Drosophila melanogaster BcDNA:LP01183 (CG8661 protein) [Q9VX57]

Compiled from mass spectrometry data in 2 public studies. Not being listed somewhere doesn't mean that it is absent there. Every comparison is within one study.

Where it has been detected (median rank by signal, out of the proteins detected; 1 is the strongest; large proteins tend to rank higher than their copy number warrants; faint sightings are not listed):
midgut  #1400 of 2400 (1 study)

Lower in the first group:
P. entomophila infection (16 h) vs uninfected, in dissected guts of adult male Drosophila melanogaster: 1.9× (n=5)
0 h RPF vs -4 h RPF, in midguts of w1118 Drosophila melanogaster animals: 4.2× (n=4)